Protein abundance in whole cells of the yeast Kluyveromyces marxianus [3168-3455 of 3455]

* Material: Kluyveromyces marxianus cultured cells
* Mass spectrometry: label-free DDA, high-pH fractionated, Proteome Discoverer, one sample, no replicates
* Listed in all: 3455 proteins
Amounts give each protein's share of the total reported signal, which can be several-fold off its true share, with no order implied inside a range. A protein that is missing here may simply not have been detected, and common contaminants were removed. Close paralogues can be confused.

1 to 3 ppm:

| Symbol | Description |
| --- | --- |
| CDC23 | Anaphase-promoting complex subunit CDC23 |
| DML1 | Protein DML1 |
| KLMA_20201 | Putative serine/threonine-protein kinase YPL150W |
| KLMA_30715 | LCB5 |
| MNL2 | Uncharacterized glycosyl hydrolase YLR057W |
| OST6 | Dolichyl-diphosphooligosaccharide-protein glycosyltransferase subunit OST6 |

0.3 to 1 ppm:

| Gene | Protein |
| --- | --- |
| AIM39 | Uncharacterized protein YOL053W |
| APJ1 | J domain-containing protein APJ1 |
| ARG2 | Amino-acid acetyltransferase, mitochondrial |
| ARG82 | Kinase |
| ASI1 | Protein ASI1 |
| ATG1 | Serine/threonine-protein kinase ATG1 |
| ATG20 | Autophagy-related protein 20 |
| AVT4 | Vacuolar amino acid transporter 4 |
| BCD1 | Box C/D snoRNA protein 1 |
| BIK1 | CAP_GLY super family |
| BLI1 | Uncharacterized protein |
| BPH1 | Beige protein homolog 1 |
| BST1 | GPI inositol-deacylase |
| BTS1 | Geranylgeranyl pyrophosphate synthetase |
| BUD16 | Putative pyridoxal kinase BUD16 |
| CDC4 | WD40 domain |
| CDC5 | Serine/threonine-protein kinase |
| CIN1 | Chromosome instability protein 1 |
| CSE4 | Histone H3-like centromeric protein CSE4 |
| CSF1 | Protein CSF1 |
| CST26 | Uncharacterized acyltransferase CST26 |
| CTF8 | Chromosome transmission fidelity protein 8 |
| CTI6 | Histone deacetylase complex subunit CTI6 |
| CUE3 | CUE domain-containing protein |
| DAL3 | Ureidoglycolate hydrolase |
| DNA2 | DNA replication ATP-dependent helicase DNA2 |
| DOA4 | Ubiquitin carboxyl-terminal hydrolase |
| ECM21 | Protein ECM21 |
| ERF4 | Ras modification protein ERF4 |
| ESA1 | Histone acetyltransferase |
| FMP27 | Protein FMP27 |
| FOL3 | Dihydrofolate synthetase |
| FRK1 | Putative serine/threonine-protein kinase YPL141C |
| GEP3 | Mitochondrial protein FMP38 |
| GID8 | Glucose-induced degradation protein 8 |
| GPD2 | Glyceraldehyde-3-phosphate dehydrogenase |
| GRC3 | Protein GRC3 |
| GUF1 | Translation factor GUF1, mitochondrial |
| GYP8 | GTPase-activating protein GYP8 |
| HFI1 | Transcriptional coactivator HFI1/ADA1 |
| HIR1 | Protein HIR |
| HPC2 | Cylicin-2 |
| HSH155 | U2 snRNP component HSH155 |
| HUL5 | Probable E3 ubiquitin-protein ligase HUL5 |
| ICL2 | Isocitrate lyase |
| IFH1 | Protein IFH1 |
| IPI1 | Pre-rRNA-processing protein IPI1 |
| IRC25 | Proteasome chaperone 3 |
| IWR1 | Putative transcription factor IWR1 |
| KIC1 | Serine/threonine-protein kinase KIC1 |
| KLMA_10055 | Ribonuclease H-like domain |
| KLMA_10150 | Pre-mRNA-splicing factor sap114 |
| KLMA_10397 | Uncharacterized protein YNL295W |
| KLMA_10494 | Dynamitin |
| KLMA_10539 | Inorganic pyrophosphatase |
| KLMA_10602 | Vacuolar protein sorting-associated protein 51 |
| KLMA_10746 | Uncharacterized protein YPL066W |
| KLMA_20065 | DUF2410 super family |
| KLMA_20090 | Ras-related protein rapC |
| KLMA_20141 | Uncharacterized protein YKR023W |
| KLMA_20481 | RFX-like DNA-binding protein RFX1 |
| KLMA_20506 | Uncharacterized protein |
| KLMA_20507 | Uncharacterized protein YGR127W |
| KLMA_20520 | Putative dioxygenase C576.01c |
| KLMA_20535 | Ubiquitin-conjugating enzyme E2-21 kDa |
| KLMA_20599 | GAL4-like Zn2Cys6 binuclear cluster DNA-binding domain |
| KLMA_20616 | Decapping nuclease |
| KLMA_20686 | Peroxisomal membrane protein PEX14-like KPWE domain-containing protein |
| KLMA_20721 | Uncharacterized protein YMR185W |
| KLMA_20799 | Regulator of calcineurin 2 |
| KLMA_30036 | UDP-N-acetylenolpyruvoylglucosamine reductase |
| KLMA_30240 | Mitochondrial import receptor subunit TOM6 |
| KLMA_30273 | TRAPP-associated protein TCA17 |
| KLMA_30345 | Uncharacterized protein |
| KLMA_30579 | Uncharacterized protein JIP4 |
| KLMA_30635 | GAL4 |
| KLMA_40105 | Uncharacterized glycosyl hydrolase YBR056W |
| KLMA_40204 | Transcriptional regulatory protein UME6 |
| KLMA_40254 | Calcipressin-like protein |
| KLMA_40292 | Zn(2)-C6 fungal-type domain-containing protein |
| KLMA_40464 | Beta tubulin |
| KLMA_50131 | Uncharacterized protein YLR290C |
| KLMA_50249 | Uncharacterized membrane protein YJL163C |
| KLMA_50267 | Uncharacterized transporter YJL193W |
| KLMA_50408 | Protein SLG1 |
| KLMA_50564 | Uncharacterized protein YDR186C |
| KLMA_60285 | ATS1 |
| KLMA_70042 | Uncharacterized protein YFL042C |
| KLMA_70181 | Uncharacterized protein |
| KLMA_70298 | Uncharacterized protein YGR117C |
| KLMA_70317 | Uncharacterized glycosyl hydrolase YIR007W |
| KLMA_70323 | Uncharacterized protein YOL036W |
| KLMA_70436 | Putative sulfate transporter YPR003C |
| KLMA_80012 | Zn(2)-C6 fungal-type domain-containing protein |
| KLMA_80156 | Uncharacterized protein YNL050C |
| KLMA_80176 | Uncharacterized oxidoreductase YJR096W |
| KLMA_80349 | Ino eighty subunit 5 |
| KLMA_80387 | Uncharacterized protein YBL086C |
| LAS1 | Protein LAS1 |
| LCL3 | Probable endonuclease YGL085W |
| LRG1 | Rho-GTPase-activating protein LRG1 |
| MAG2 | RING-finger protein MAG2 |
| MCH4 | Probable transporter MCH4 |
| MCM10 | Minichromosome maintenance protein 10 |
| MDM31 | Mitochondrial distribution and morphology protein 31 |
| MDM32 | Mitochondrial distribution and morphology protein 32 |
| MDM36 | Mitochondrial distribution and morphology protein 36 |
| MLH3 | DNA mismatch repair protein MLH3 |
| mlo2 | Protein mlo2 |
| MNN4 | Uncharacterized protein YJR061W |
| MON1 | Vacuolar fusion protein MON1 |
| MPE1 | Protein MPE1 |
| MRE11 | Double-strand break repair protein |
| MSK1 | Lysine--tRNA ligase |
| MSS1 | tRNA modification GTPase MSS1 |
| MTW1 | Kinetochore-associated protein MTW1 |
| MUK1 | Protein MUK1 |
| NNF1 | Kinetochore-associated protein NNF1 |
| NOP19 | Uncharacterized protein YGR251W |
| NTE1 | Lysophospholipase NTE1 |
| OCA5 | Uncharacterized protein YHL029C |
| OCA6 | Putative tyrosine-protein phosphatase OCA6 |
| ORC4 | Origin recognition complex subunit 4 |
| OXR1 | Oxidation resistance protein 1 |
| P01133ups | Pro-Epidermal growth factor (EGF) (Chain 971-1023) |
| PDR17 | Phosphatidylinositol transfer protein PDR17 |
| PET127 | Putative mitochondrial translation system component PET127 |
| PET494 | COX3 mRNA-specific translational activator PET494 |
| PEX5 | Peroxisomal targeting signal receptor |
| PEX8 | Peroxisomal biogenesis factor 8 |
| PIB1 | E3 ubiquitin-protein ligase PIB1 |
| PMC1 | Calcium-transporting ATPase |
| PNS1 | Protein PNS1 |
| PPQ1 | Serine/threonine-protein phosphatase |
| PPX1 | Exopolyphosphatase |
| PRP3 | U4/U6 small nuclear ribonucleoprotein PRP3 |
| PRP45 | Pre-mRNA-processing protein 45 |
| PSD2 | Phosphatidylserine decarboxylase proenzyme 2 |
| PTC7 | Protein phosphatase |
| PUS6 | Pseudouridylate synthase 6 |
| PZF1 | Transcription factor IIIA |
| RAD16 | DNA repair protein RAD16 |
| RAD18 | Postreplication repair E3 ubiquitin-protein ligase RAD18 |
| RAD5 | DNA repair protein RAD5 |
| RAD50 | DNA repair protein RAD50 |
| RAD59 | DNA repair protein RAD59 |
| RCE1 | CAAX prenyl protease 2 |
| RPR2 | Ribonuclease P protein subunit RPR2 |
| RRM3 | ATP-dependent DNA helicase RRM3 |
| RRN9 | RNA polymerase I-specific transcription initiation factor RRN9 |
| RRP42 | Exosome complex component RRP42 |
| RTT107 | Regulator of Ty1 transposition protein 107 |
| SAT4 | Serine/threonine-protein kinase HAL4/SAT4 |
| SCW11 | Probable family 17 glucosidase SCW11 |
| SFP1 | Zinc finger protein SFP1 |
| SLN1 | Osmosensing histidine protein kinase SLN1 |
| SLT11 | Pre-mRNA-splicing factor SLT11 |
| SNP1 | U1 small nuclear ribonucleoprotein 70 kDa homolog |
| SPT10 | Protein SPT10 |
| SPT20 | Transcription factor SPT20 |
| SPT3 | Protein SPT3 |
| SRF1 | Hypothetical membrane protein |
| SSH4 | Protein SSH4 |
| SSY5 | SPS-sensor serine protease component SSY5 |
| STP22 | Suppressor protein STP22 of temperature-sensitive alpha-factor receptor and arginine permease |
| STR3 | Cystathionine beta-lyase |
| SUR1 | Mannosyl phosphorylinositol ceramide synthase SUR1 |
| SWC7 | SWR1-complex protein 7 |
| SWD3 | COMPASS component SWD3 |
| SYF2 | Pre-mRNA-splicing factor SYF2 |
| SYM1 | Protein SYM1 |
| TAD3 | tRNA-specific adenosine deaminase subunit TAD3 |
| TDA11 | Topoisomerase I damage affected protein 11 |
| TIM11 | ATP synthase subunit e |
| TMS1 | Membrane protein TMS1 |
| TPT1 | tRNA 2'-phosphotransferase |
| TRK1 | Potassium transport protein |
| TRM7 | Putative tRNA (cytidine(32)/guanosine(34)-2'-O)-methyltransferase |
| TRS85 | Transport protein particle 85 kDa subunit |
| TTI2 | TEL2-interacting protein 2 |
| UBC6 | Ubiquitin-conjugating enzyme E2 6 |
| UBP15 | Ubiquitin carboxyl-terminal hydrolase 15 |
| UBX3 | UBX domain-containing protein 3 |
| UPF3 | Smg4_UPF3 super family |
| VAM6 | Vacuolar morphogenesis protein 6 |
| VID28 | Vacuolar import and degradation protein 28 |
| VPS28 | Vacuolar protein sorting-associated protein 28 |
| YAT1 | Putative mitochondrial carnitine O-acetyltransferase |
| YFH7 | Uncharacterized protein YFR007W |
| YIH1 | Protein IMPACT homolog |
| YNG1 | Protein YNG1 |
| YPT11 | GTP-binding protein YPT11 |
| YSH1 | Endoribonuclease YSH1 |
| YSP2 | GRAM domain-containing protein YSP2 |
| yxeK | Putative monooxygenase yxeK |
| ZRG8 | Zinc-regulated protein 8 |

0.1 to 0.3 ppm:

| Gene | Name |
| --- | --- |
| ABZ2 | Aminodeoxychorismate lyase |
| APP1 | Actin patch protein 1 |
| ATG13 | Autophagy-related protein 13 |
| ATG17 | Autophagy-related protein 17 |
| CUS1 | Protein CUS1 |
| CYK3 | Cytokinesis protein 3 |
| DCC1 | Sister chromatid cohesion protein DCC1 |
| FMP30 | N-acyl-phosphatidylethanolamine-hydrolyzing phospholipase D |
| FOB1 | DNA replication fork-blocking protein FOB1 |
| HRQ1 | Putative ATP-dependent helicase HRQ1 |
| IML1 | Vacuolar membrane-associated protein IML1 |
| JHD2 | Histone demethylase JHD2 |
| KAR3 | Kinesin-like protein |
| KLMA_10204 | Uncharacterized ABC transporter ATP-binding protein/permease YOL075C |
| KLMA_20222 | GAL4 |
| KLMA_30192 | Protein PET130 |
| KLMA_30324 | GAL4-like Zn2Cys6 binuclear cluster DNA-binding domain found in transcription regulators like GAL4 |
| KLMA_30506 | GAL4 super family protein |
| KLMA_30680 | DNA repair protein KRE29 |
| KLMA_40171 | F-box protein YDR131C |
| KLMA_40584 | Putative lipase YDR444W |
| KLMA_50277 | C2H2-type domain-containing protein |
| KLMA_60195 | tRNA_bindingDomain super family protein |
| KLMA_60375 | Delta6-FADS-like protein |
| KLMA_70242 | Zn(2)-C6 fungal-type domain-containing protein |
| LEA1 | U2 small nuclear ribonucleoprotein A |
| LOT5 | Protein LOT5 |
| LST7 | Protein LST7 |
| LYS14 | Lysine biosynthesis regulatory protein LYS14 |
| MEC1 | Serine/threonine-protein kinase MEC1 |
| MTC2 | Uncharacterized protein |
| NEM1 | Nuclear envelope morphology protein 1 |
| NGL2 | RNA exonuclease NGL2 |
| NPR2 | Nitrogen permease regulator 2 |
| NTG1 | Endonuclease III homolog |
| ORC2 | Origin recognition complex subunit 2 |
| PDE1 | 3',5'-cyclic-nucleotide phosphodiesterase |
| PDR5 | Pleiotropic ABC efflux transporter of multiple drugs |
| PEP3 | Vacuolar membrane protein PEP3 |
| PMT7 | Probable dolichyl-phosphate-mannose--protein mannosyltransferase 7 |
| PRP24 | U4/U6 snRNA-associated-splicing factor PRP24 |
| PRP38 | Pre-mRNA-splicing factor 38 |
| PRP40 | Pre-mRNA-processing protein PRP40 |
| PRP5 | Pre-mRNA-processing ATP-dependent RNA helicase PRP5 |
| PSY4 | Serine/threonine-protein phosphatase 4 regulatory subunit 2 |
| RAD2 | DNA repair protein RAD2 |
| RAD24 | Checkpoint protein RAD24 |
| RAD54 | DNA repair and recombination protein RAD54 |
| RIM13 | Calpain-like protease palB/RIM13 |
| RPC17 | DNA-directed RNA polymerase III subunit RPC9 |
| RRN6 | RNA polymerase I-specific transcription initiation factor RRN6 |
| SAD1 | Pre-mRNA-splicing factor SAD1 |
| SAF1 | SCF-associated factor 1 |
| SEN54 | tRNA-splicing endonuclease subunit SEN54 |
| SMC5 | Structural maintenance of chromosomes protein 5 |
| SPC34 | DASH complex subunit SPC34 |
| SPP1 | COMPASS component SPP1 |
| SYG1 | Protein SYG1 |
| TAD1 | tRNA-specific adenosine deaminase 1 |
| TRM13 | tRNA guanosine-2'-O-methyltransferase TRM13 |
| TTI1 | TEL2-interacting protein 1 |
| YKU80 | ATP-dependent DNA helicase II subunit 2 |
| YOS9 | Protein OS-9 homolog |
| YPK3 | Probable serine/threonine-protein kinase YBR028C |
| YTA6 | Probable 26S protease subunit YTA6 |

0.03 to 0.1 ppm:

| Gene name | Protein |
| --- | --- |
| AIM17 | Uncharacterized oxidoreductase YHL021C |
| BOP3 | Protein BOP3 |
| BRL1 | Nucleus export protein BRL1 |
| DCN1 | Defective in cullin neddylation protein |
| ECM31 | 3-methyl-2-oxobutanoate hydroxymethyltransferase |
| IQG1 | Ras GTPase-activating-like protein IQG1 |
| KLMA_10372 | UPF0508 protein KLLA0A06237g |
| KLMA_40476 | Myosin light chain 2 |
| KLMA_50158 | Chromatin structure-remodeling complex protein RSC14 |
| MRL1 | Mannose 6-phosphate receptor-like protein 1 |
| PEX6 | Peroxisomal biogenesis factor 6 |
| PFS2 | Polyadenylation factor subunit 2 |
| RAD1 | DNA repair protein RAD1 |
| ROD1 | Protein ROD1 |
| SNT1 | Probable DNA-binding protein SNT1 |
| SPC42 | Spindle pole body component SPC42 |
| SWT1 | Transcriptional protein SWT1 |
| TES1 | Peroxisomal acyl-coenzyme A thioester hydrolase 1 |
| UBC9 | SUMO-conjugating enzyme UBC9 |
| ULS1 | SNF2_N |

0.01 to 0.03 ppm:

| Gene name | Protein name |
| --- | --- |
| PTP3 | Tyrosine-protein phosphatase 3 |